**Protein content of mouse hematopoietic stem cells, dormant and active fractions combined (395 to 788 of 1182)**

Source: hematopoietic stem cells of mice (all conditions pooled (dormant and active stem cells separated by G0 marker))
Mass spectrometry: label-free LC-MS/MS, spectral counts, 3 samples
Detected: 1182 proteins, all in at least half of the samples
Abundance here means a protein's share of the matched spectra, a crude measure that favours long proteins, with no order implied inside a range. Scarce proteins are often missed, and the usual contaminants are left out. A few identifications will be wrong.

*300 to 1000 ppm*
A0A097PUG4 Anti-lox-1 15C4 light chain
Acot2
Acsf2
Acta1
Actl6a
Adgrg1
Adnp
Adsl
Adss1
Adss2
Akap8
Akr1a1
Akr1c13
Aldh1a1
Anp32b
Anxa7
Ap1b1
Ap2b1
Api5
Arf1
Arf6
Arhgap45
Arpc1b
Arpc2
Arpc4
Arpc5
Arrb1
As3mt
Atad3a
Atp2a2
Atp2a3
Atp5if1
Atp5me
Atp5pb
Atp5pd
Atp5pf
Atp5po
Atp6v1b2
B2m
Basp1
Bcap31
Bclaf1
Blvra
Cad
Calu
Capza1
Cbr1
Cbx1
Cdc42
Cdc5l
Cdkn2aip
Celf2
Cmpk1
Cnbp
Cndp2
Copa
Coro1b
Coro1c
Cotl1
Cox5b
Cox6c
Cox7a2
Cpne1
Cpne3
Crip1
Cse1l
Csk
Csrp1
Ctbp1
Cux1
Cyb5a
Cyb5r3
Cycs
Cyfip2
Dcps
Ddah2
Ddx19a
Ddx42
Ddx6
Decr1
Dgkz
Dld
Dnaja1
Dnaja2
Dnajc9
Dnmt1
Dpysl2
Dr1
Dtymk
Dut
Eci1
Eef1b
Eftud2
Eif2a
Eif2s3x
Eif3c
Eif3d
Eif3e
Eif3g
Eif3h
Eif3i
Eif3l
Eif4b
Eif4g2
Elavl1
Elmo1
Emd
Eml2
Epb41
Esd
Etfdh
Ezr
Fabp5
Fam107b
FAM120A
Farsb
Fau
Fen1
Fkbp1a
Fkbp3
Fmnl1
Fth1
Ftl1
Fubp1
G3bp1
G6pdx
Galk1
Ganab
Gart
Gatd3
Glo1
Gmps
Gnb1
Gpd2
Grb2
Gspt1
Gsto1
Gstp1
Gtf2i
Gyg1
H1f10
H2ax
H2az1
Hadha
Hadhb
Hcfc1
Hdac1
Hdgfl2
Hemgn
Hibch
Hist2h2aa1
Hmgn1
Hmgn5
Hnrnph3
Hnrnpll
Hnrnpul1
Hsd17b10
Hsd17b12
Idh1
Idh3a
Idh3b
Ifi47
Ifitm3
Il16
Impdh2
Isoc1
Itgb1
Kif5b
Lap3
Larp7
Lars1
Ldhb
Lgals1
Lsm6
Luc7l2
Lxn
Mapk1
Mapre1
Mat2a
Mbnl1
Mecp2
Mlec
Mri1
Msh6
Msra
Mtap
Mtarc2
Mtch2
Mtdh
Myl12b
Myo1g
Naca
Ndrg1
Ndufa4
Ndufs7
Nedd4
Nherf1
Nmral1
Nolc1
Nucb1
Nup210
Otub1
Pabpn1
Pafah1b1
Pak2
Pbx1
Pcbp2
Pdap1
Pdha1
Pdia4
Pdlim1
Pfas
Pgd
Pgls
Pgm2
Phb1
Phf5a
Phpt1
Pitrm1
Ppil1
Ppm1g
Ppp1ca
Ppp1cb
Ppp1r7
Ppp2r2a
Prdx3
Prdx5
Prep
Prkar1a
Prkar2b
Prkcsh
Prmt1
Prpf19
Prpf3
Prpf4
Prpf40a
Prps1
Prrc2c
Psat1
Psma1
Psma6
Psmb1
Psmb6
Psmb8
Psmd1
Psmd11
Psmd3
Psmd4
Psmd6
Psme2
Pspc1
Ptbp3
Ptges3
Ptpa
Puf60
Pygb
Qdpr
Rab11b
Rab1a
Rab2a
Rab5c
Rab7a
Rac2
Ranbp1
Ranbp2
Ranbp3
Rap1a
Rbbp7
Rbm25
Rbm39
Rbm8a
Rbp1
Rcc1
Rfc1
Rnh1
Rpl12
Rpl14
Rpl17
Rpl21
Rpl22
Rpl23
Rpl29
Rpl30
Rpl31
Rpl32
Rpl35
Rpl36a
Rpl37a
Rpl38
Rpl9
Rprd1b
Rps12
Rps13
Rps17
Rps20
Rps21
Rps23
Rps24
Rps25
Rps26
Rps29
Rps7
Rpsa
Rrbp1
Rsl1d1
Ruvbl1
S100a11
Sarnp
Sart3
Sdhb
Sdsl
Sec22b
Septin2
Septin6
Septin7
Sf1
Sf3a2
Sf3b1
Sfxn1
Sh3bgrl
Sh3bgrl3
Shmt1
Shmt2
Skp1
Slc25a11
Slc25a4
Smarca4
Smarcc1
Smarce1
Smc2
Snrpa
Snrpb2
Snrpd3
Snw1
Sod2
Sord
Spn
Spr
Sri
Srm
Srsf4
Srsf5
Srsf7
Ssrp1
St13
Stat1
Stat3
Stk26
Stk4
Suclg1
Suclg2
Sumo2
Tbxas1
Tgtp1
Thop1
Thumpd1
Timm13
Tmsb10
Tomm34
Tomm70
Top2a
Tpd52l2
Tpm3
Tpt1
Tra2b
Trap1
Tsn
Tsnax
Tuba4a
Txn
Txnl1
U2af2
Uap1l1
Uba2
Ube2i
Ube2l3
Ube2v1
Ubtf
Uchl3
Umps
Upf1
Usp14
Vasp
Vcl
Vdac3
Vps35
Vwa5a
Wasf2
Xpo1
Xrcc6
Xrn2
Yy1
Znf22
Zyx